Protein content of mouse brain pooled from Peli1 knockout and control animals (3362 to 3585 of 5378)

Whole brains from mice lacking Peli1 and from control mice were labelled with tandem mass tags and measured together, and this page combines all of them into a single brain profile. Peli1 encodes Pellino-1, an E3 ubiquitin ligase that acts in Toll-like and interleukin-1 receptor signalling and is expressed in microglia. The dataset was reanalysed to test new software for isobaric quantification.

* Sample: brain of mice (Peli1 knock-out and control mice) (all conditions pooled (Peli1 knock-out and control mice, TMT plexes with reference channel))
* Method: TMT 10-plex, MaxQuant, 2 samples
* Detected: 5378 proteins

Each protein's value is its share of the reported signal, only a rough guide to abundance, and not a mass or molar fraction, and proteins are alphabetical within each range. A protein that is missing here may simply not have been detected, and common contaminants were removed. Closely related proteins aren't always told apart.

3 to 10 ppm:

| gene | protein id | description |
| --- | --- | --- |
| Abracl | Q4KML4 | Costars family protein ABRACL |
| Acot1 | O55137 | Acyl-coenzyme A thioesterase 1 |
| Acsl5 | Q8JZR0 | Long-chain-fatty-acid--CoA ligase 5 |
| Afg1l | Q3V384 | AFG1-like ATPase |
| Afm | O89020 | Afamin |
| Agap1 | Q8BXK8 | Arf-GAP with GTPase, ANK repeat and PH domain-containing protein 1 |
| Anapc2 | Q8BZQ7 | Anaphase-promoting complex subunit 2 |
| Ano10 | Q8BH79 | Anoctamin-10 |
| Anpep | P97449 | Aminopeptidase N |
| Apoa4 | P06728 | Apolipoprotein A-IV |
| Arfgap2 | Q99K28 | ADP-ribosylation factor GTPase-activating protein 2 |
| Arxes2/Arxes1 | C0HK80 | Adipocyte-related X-chromosome expressed sequence 2 |
| Aspscr1 | Q8VBT9 | Tether containing UBX domain for GLUT4 |
| Atox1 | O08997 | Copper transport protein ATOX1 |
| Atp8a2 | P98200 | Phospholipid-transporting ATPase IB |
| Babam1 | Q3UI43 | BRISC and BRCA1-A complex member 1 |
| Baz1b | Q9Z277 | Tyrosine-protein kinase BAZ1B |
| Bcap29 | Q61334 | B-cell receptor-associated protein 29 |
| Bltp1 | A2AAE1 | Bridge-like lipid transfer protein family member 1 |
| C2cd5 | Q7TPS5 | C2 domain-containing protein 5 |
| Ca1 | P13634 | Carbonic anhydrase 1 |
| Ca4 | Q64444 | Carbonic anhydrase 4 |
| Cbr4 | Q91VT4 | 3-oxoacyl-[acyl-carrier-protein] reductase |
| Ccdc25 | Q78PG9 | Coiled-coil domain-containing protein 25 |
| Ccdc92 | Q8VDN4 | Coiled-coil domain-containing protein 92 |
| Cdk5rap3 | Q99LM2 | CDK5 regulatory subunit-associated protein 3 |
| Chchd2 | Q9D1L0 | Coiled-coil-helix-coiled-coil-helix domain-containing protein 2 |
| Chmp3 | Q9CQ10 | Charged multivesicular body protein 3 |
| Clcc1 | Q99LI2 | Chloride channel CLIC-like protein 1 |
| Cmc1 | Q9CPZ8 | COX assembly mitochondrial protein homolog |
| Cnot9 | Q9JKY0 | CCR4-NOT transcription complex subunit 9 |
| Cnpy2 | Q9QXT0 | Protein canopy homolog 2 |
| Coa3 | Q9D2R6 | Cytochrome c oxidase assembly factor 3 homolog, mitochondrial |
| Cog8 | Q9JJA2 | Conserved oligomeric Golgi complex subunit 8 |
| Commd4 | Q9CQ02 | COMM domain-containing protein 4 |
| Commd5 | Q8R395 | COMM domain-containing protein 5 |
| Cox15 | Q8BJ03 | Heme A synthase COX15 |
| Cplx3 | Q8R1B5 | Complexin-3 |
| Cpne2 | P59108 | Copine-2 |
| Crot | Q9DC50 | Peroxisomal carnitine O-octanoyltransferase |
| Ctcfl | A2APF3 | Transcriptional repressor CTCFL |
| Ctsl | P06797 | Procathepsin L |
| Dars2 | Q8BIP0 | Aspartate--tRNA ligase, mitochondrial |
| Dcakd | Q8BHC4 | Dephospho-CoA kinase domain-containing protein |
| Ddhd1 | Q80YA3 | Phospholipase DDHD1 |
| Dhx36 | Q8VHK9 | ATP-dependent DNA/RNA helicase DHX36 |
| Efl1 | Q8C0D5 | Elongation factor-like GTPase 1 |
| Efnb3 | O35393 | Ephrin-B3 |
| Eif2b1 | Q99LC8 | Translation initiation factor eIF2B subunit alpha |
| Elp6 | Q8BK75 | Elongator complex protein 6 |
| Ephb3 | P54754 | Ephrin type-B receptor 3 |
| Ero1a | Q8R180 | ERO1-like protein alpha |
| Exoc6 | Q8R313 | Exocyst complex component 6 |
| Fam171a2 | A2A699 | Protein FAM171A2 |
| Fam241b | Q9D882 | Protein FAM241B |
| Fbxo21 | Q8VDH1 | F-box only protein 21 |
| Fdxr | Q61578 | NADPH:adrenodoxin oxidoreductase, mitochondrial |
| Galk1 | Q9R0N0 | Galactokinase |
| Gcat | O88986 | 2-amino-3-ketobutyrate coenzyme A ligase, mitochondrial |
| Gdpgp1 | Q3TLS3 | GDP-D-glucose phosphorylase 1 |
| Gfpt1 | P47856 | Glutamine--fructose-6-phosphate aminotransferase [isomerizing] 1 |
| Glyr1 | Q922P9 | Cytokine-like nuclear factor N-PAC |
| Gm2a | Q60648 | Ganglioside GM2 activator |
| Gmppa | Q922H4 | Mannose-1-phosphate guanylyltransferase regulatory subunit alpha |
| Gng10 | Q9CXP8 | Guanine nucleotide-binding protein G(I)/G(S)/G(O) subunit gamma-10 |
| Golga3 | P55937 | Golgin subfamily A member 3 |
| Golm2 | Q6P2L7 | Protein GOLM2 |
| Gpr162 | Q3UN16 | Probable G-protein coupled receptor 162 |
| Gpt2 | Q8BGT5 | Alanine aminotransferase 2 |
| Grk6 | O70293 | G protein-coupled receptor kinase 6 |
| Grm8 | P47743 | Metabotropic glutamate receptor 8 |
| Gstt3 | Q99L20 | Glutathione S-transferase theta-3 |
| Hap1 | O35668 | Huntingtin-associated protein 1 |
| Hmga1 | P17095 | High mobility group protein HMG-I/HMG-Y |
| Htra1 | Q9R118 | Serine protease HTRA1 |
| Ier3ip1 | Q9CR20 | Immediate early response 3-interacting protein 1 |
| Ik | Q9Z1M8 | Protein Red |
| Inpp5f | Q8CDA1 | Phosphatidylinositide phosphatase SAC2 |
| Itih4 | A6X935 | Inter alpha-trypsin inhibitor, heavy chain 4 |
| Kazn | Q69ZS8 | Kazrin |
| Kcnb1 | Q03717 | Potassium voltage-gated channel subfamily B member 1 |
| Kcnj3 | P63250 | G protein-activated inward rectifier potassium channel 1 |
| Kcnj4 | P52189 | Inward rectifier potassium channel 4 |
| Klhl3 | E0CZ16 | Kelch-like protein 3 |
| Ksr2 | Q3UVC0 | Kinase suppressor of Ras 2 |
| Kyat1 | Q8BTY1 | Kynurenine--oxoglutarate transaminase 1 |
| Lamp2 | P17047 | Lysosome-associated membrane glycoprotein 2 |
| Lrp1b | Q9JI18 | Low-density lipoprotein receptor-related protein 1B |
| Lrrc8c | Q8R502 | Volume-regulated anion channel subunit LRRC8C |
| Lrsam1 | Q80ZI6 | E3 ubiquitin-protein ligase LRSAM1 |
| Lsm14a | Q8K2F8 | Protein LSM14 homolog A |
| Lsm6 | P62313 | U6 snRNA-associated Sm-like protein LSm6 |
| Lysmd1 | Q9D0E3 | LysM and putative peptidoglycan-binding domain-containing protein 1 |
| Magi3 | Q9EQJ9 | Membrane-associated guanylate kinase, WW and PDZ domain-containing protein 3 |
| Map4k3 | Q99JP0 | Mitogen-activated protein kinase kinase kinase kinase 3 |
| Mars2 | Q499X9 | Methionine--tRNA ligase, mitochondrial |
| Mast3 | Q3U214 | Microtubule-associated serine/threonine-protein kinase 3 |
| Matk | P41242 | Megakaryocyte-associated tyrosine-protein kinase |
| Mest | Q07646 | Mesoderm-specific transcript protein |
| Mpv17 | P19258 | Mitochondrial inner membrane protein Mpv17 |
| Mrpl11 | Q9CQF0 | Large ribosomal subunit protein uL11m |
| Mrpl19 | Q9D338 | Large ribosomal subunit protein bL19m |
| Mrpl28 | Q9D1B9 | Large ribosomal subunit protein bL28m |
| Mrpl38 | Q8K2M0 | Large ribosomal subunit protein mL38 |
| Mrpl49 | Q9CQ40 | Large ribosomal subunit protein mL49 |
| Mrpl9 | Q99N94 | Large ribosomal subunit protein bL9m |
| Mrps30 | Q9D0G0 | Large ribosomal subunit protein mL65 |
| Mrps9 | Q9D7N3 | Small ribosomal subunit protein uS9m |
| Mrs2 | Q5NCE8 | Magnesium transporter MRS2 homolog, mitochondrial |
| Myl6b | Q8CI43 | Myosin light chain 6B |
| Myo1c | Q9WTI7 | Unconventional myosin-Ic |
| Naa50 | Q6PGB6 | N-alpha-acetyltransferase 50 |
| Naga | Q9QWR8 | Alpha-N-acetylgalactosaminidase |
| Nap1l5 | Q9JJF0 | Nucleosome assembly protein 1-like 5 |
| Nars2 | Q8BGV0 | Asparaginyl-tRNA synthetase |
| Ncbp1 | Q3UYV9 | Nuclear cap-binding protein subunit 1 |
| Nkiras1 | Q8CEC5 | NF-kappa-B inhibitor-interacting Ras-like protein 1 |
| Noct | O35710 | Nocturnin |
| Nqo1 | Q64669 | NAD(P)H dehydrogenase [quinone] 1 |
| Ntng2 | Q8R4F1 | Netrin-G2 |
| Nup160 | Q9Z0W3 | Nuclear pore complex protein Nup160 |
| Ogfr | Q99PG2 | Opioid growth factor receptor |
| P03987 | P03987 | Ig gamma-3 chain C region |
| Pars2 | Q8CFI5 | Probable proline--tRNA ligase, mitochondrial |
| Pcbd1 | P61458 | Pterin-4-alpha-carbinolamine dehydratase |
| Pcbd2 | Q9CZL5 | Pterin-4-alpha-carbinolamine dehydratase 2 |
| Pde8b | E9Q4S1 | High affinity cAMP-specific and IBMX-insensitive 3',5'-cyclic phosphodiesterase 8B |
| Penk | P22005 | Proenkephalin-A |
| Pgam2 | O70250 | Phosphoglycerate mutase 2 |
| Phka1 | P18826 | Phosphorylase b kinase regulatory subunit alpha, skeletal muscle isoform |
| Pitpnm3 | Q3UHE1 | Membrane-associated phosphatidylinositol transfer protein 3 |
| Plcd3 | Q8K2J0 | 1-phosphatidylinositol 4,5-bisphosphate phosphodiesterase delta-3 |
| Plin3 | Q9DBG5 | Perilipin-3 |
| Plppr2 | Q8VCY8 | Phospholipid phosphatase-related protein type 2 |
| Pofut2 | Q8VHI3 | GDP-fucose protein O-fucosyltransferase 2 |
| Pomgnt2 | Q8BW41 | Protein O-linked-mannose beta-1,4-N-acetylglucosaminyltransferase 2 |
| Ppip5k1 | A2ARP1 | Inositol hexakisphosphate and diphosphoinositol-pentakisphosphate kinase 1 |
| Ppp1r12b | Q8BG95 | Protein phosphatase 1 regulatory subunit 12B |
| Ppp1r13b | Q62415 | Apoptosis-stimulating of p53 protein 1 |
| Ppp2r2d | Q925E7 | Serine/threonine-protein phosphatase 2A 55 kDa regulatory subunit B delta isoform |
| Ppp4c | P97470 | Serine/threonine-protein phosphatase 4 catalytic subunit |
| Prkab2 | Q6PAM0 | 5'-AMP-activated protein kinase subunit beta-2 |
| Prmt9 | Q3U3W5 | Protein arginine N-methyltransferase 9 |
| Prp4k | Q61136 | Serine/threonine-protein kinase PRP4 homolog |
| Prrt1 | O35449 | Proline-rich transmembrane protein 1 |
| Ptrhd1 | D3Z4S3 | Putative peptidyl-tRNA hydrolase PTRHD1 |
| Pts | Q9R1Z7 | 6-pyruvoyl tetrahydrobiopterin synthase |
| Pum1 | Q80U78 | Pumilio homolog 1 |
| Q8C3W1 | Q8C3W1 | Uncharacterized protein C1orf198 homolog |
| Q9CYS6 | Q9CYS6 | Uncharacterized protein C2orf72 homolog |
| Rab30 | Q923S9 | Ras-related protein Rab-30 |
| Rab33b | O35963 | Ras-related protein Rab-33B |
| Rabif | Q91X96 | Guanine nucleotide exchange factor MSS4 |
| Rbbp7 | Q60973 | Histone-binding protein RBBP7 |
| Rbm3 | O89086 | RNA-binding protein 3 |
| Reps2 | Q80XA6 | RalBP1-associated Eps domain-containing protein 2 |
| Rgs10 | Q9CQE5 | Regulator of G-protein signaling 10 |
| Rmnd1 | Q8CI78 | Required for meiotic nuclear division protein 1 homolog |
| Rnf126 | Q91YL2 | E3 ubiquitin-protein ligase RNF126 |
| Rpl37a | P61514 | Large ribosomal subunit protein eL43 |
| Rps15 | P62843 | Small ribosomal subunit protein uS19 |
| Rps6kb1/Rps6kb2 | Q8BSK8 | Ribosomal protein S6 kinase beta-1 |
| Rraga | Q80X95 | Ras-related GTP-binding protein A |
| Scly | Q9JLI6 | Selenocysteine lyase |
| Scn3b | Q8BHK2 | Sodium channel regulatory subunit beta-3 |
| Scn8a | Q9WTU3 | Sodium channel protein type 8 subunit alpha |
| Sec11c | Q9D8V7 | Signal peptidase complex catalytic subunit SEC11C |
| Serpina1d | Q00897 | Alpha-1-antitrypsin 1-4 |
| Serpine2 | Q07235 | Glia-derived nexin |
| Sez6 | Q7TSK2 | Seizure protein 6 |
| Sgpl1 | Q8R0X7 | Sphingosine-1-phosphate lyase 1 |
| Shfl | Q8CAK3 | Shiftless antiviral inhibitor of ribosomal frameshifting protein homolog |
| Sigmar1 | O55242 | Sigma non-opioid intracellular receptor 1 |
| Slc1a1 | P51906 | Excitatory amino acid transporter 3 |
| Slc20a2 | Q80UP8 | Sodium-dependent phosphate transporter 2 |
| Smap | Q9R0P4 | Small acidic protein |
| Smarcd3 | Q6P9Z1 | SWI/SNF-related matrix-associated actin-dependent regulator of chromatin subfamily D member 3 |
| Smcr8 | Q3UMB5 | Guanine nucleotide exchange protein SMCR8 |
| Snf8 | Q9CZ28 | Vacuolar-sorting protein SNF8 |
| Snrk | Q8VDU5 | SNF-related serine/threonine-protein kinase |
| Snx16 | Q8C080 | Sorting nexin-16 |
| Snx32 | Q80ZJ7 | Sorting nexin-32 |
| Spcs2 | Q9CYN2 | Signal peptidase complex subunit 2 |
| Spryd7 | Q3TFQ1 | SPRY domain-containing protein 7 |
| Sqstm1 | Q64337 | Sequestosome-1 |
| Srprb | P47758 | Signal recognition particle receptor subunit beta |
| Srsf6 | Q3TWW8 | Serine/arginine-rich splicing factor 6 |
| Stk25 | Q9Z2W1 | Serine/threonine-protein kinase 25 |
| Strbp | Q91WM1 | Spermatid perinuclear RNA-binding protein |
| Supt6h | Q62383 | Transcription elongation factor SPT6 |
| Tbc1d10a | P58802 | TBC1 domain family member 10A |
| Tbk1 | Q9WUN2 | Serine/threonine-protein kinase TBK1 |
| Tenm1 | Q9WTS4 | Teneurin-1 |
| Tesc | Q9JKL5 | Calcineurin B homologous protein 3 |
| Thtpa | Q8JZL3 | Thiamine-triphosphatase |
| Thyn1 | Q91YJ3 | Thymocyte nuclear protein 1 |
| Tiam1 | Q60610 | Rho guanine nucleotide exchange factor TIAM1 |
| Tigar | Q8BZA9 | Fructose-2,6-bisphosphatase TIGAR |
| Tmem126a | Q9D8Y1 | Transmembrane protein 126A |
| Tmem132a | Q922P8 | Transmembrane protein 132A |
| Tnc | Q80YX1 | Tenascin |
| Traf3 | Q60803 | TNF receptor-associated factor 3 |
| Trappc2 | Q9CQP2 | Trafficking protein particle complex subunit 2 |
| Trp53i11 | Q4QQM4 | Tumor protein p53-inducible protein 11 |
| Ttc19 | Q8CC21 | Tetratricopeptide repeat protein 19, mitochondrial |
| Ttc23l | A6H6E9 | Tetratricopeptide repeat protein 23-like |
| Tubgcp3 | P58854 | Gamma-tubulin complex component 3 |
| Ublcp1 | Q8BGR9 | Ubiquitin-like domain-containing CTD phosphatase 1 |
| Ubr1 | O70481 | E3 ubiquitin-protein ligase UBR1 |
| Uck1 | P52623 | Uridine-cytidine kinase 1 |
| Usp8 | Q80U87 | Ubiquitin carboxyl-terminal hydrolase 8 |
| Vamp4 | O70480 | Vesicle-associated membrane protein 4 |
| Vezt | Q3ZK22 | Vezatin |
| Vkorc1l1 | Q6TEK5 | Vitamin K epoxide reductase complex subunit 1-like protein 1 |
| Wdr45b | Q9CR39 | WD repeat domain phosphoinositide-interacting protein 3 |
| Wdsub1 | Q9D0I6 | WD repeat, SAM and U-box domain-containing protein 1 |
| Xkr4 | Q5GH67 | XK-related protein 4 |
| Ybx1 | P62960 | Y-box-binding protein 1 |
| Ythdf3 | Q8BYK6 | YTH domain-containing family protein 3 |
| Zbtb8os | Q505B7 | Protein archease |
| Znf207 | Q9JMD0 | BUB3-interacting and GLEBS motif-containing protein ZNF207 |
| Znfx1 | Q8R151 | NFX1-type zinc finger-containing protein 1 |
| Zpr1 | Q62384 | Zinc finger protein ZPR1 |
| Zranb2 | Q9R020 | Zinc finger Ran-binding domain-containing protein 2 |